Arabidopsis thaliana At1g18440 (Peptidyl-tRNA hydrolase, chloroplastic)

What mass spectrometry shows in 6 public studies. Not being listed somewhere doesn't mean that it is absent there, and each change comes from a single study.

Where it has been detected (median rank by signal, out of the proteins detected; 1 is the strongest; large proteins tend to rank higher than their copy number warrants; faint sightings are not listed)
leaf — rank 3000 of 4300 (1 study)
seedling — rank 3700 of 6300 (3 studies, 2300 to 4000)

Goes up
Arabidopsis thaliana plants; nitrogen starvation vs control with nitrogen, in atg7 knockout: 1.9× (n=4)

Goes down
Arabidopsis thaliana Col-0 plants; nitrogen starvation vs control with nitrogen: quantified only in control (n=4)

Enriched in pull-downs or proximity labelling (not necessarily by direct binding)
AtGRP7 RNA-bait pull-downs from nuclear protein extract of Arabidopsis thaliana seedlings vs empty-bead pull-downs from nuclear protein extract of Arabidopsis thaliana seedlings; AtGRP7 RNA bait pull-down vs empty beads: 2.4× (n=4)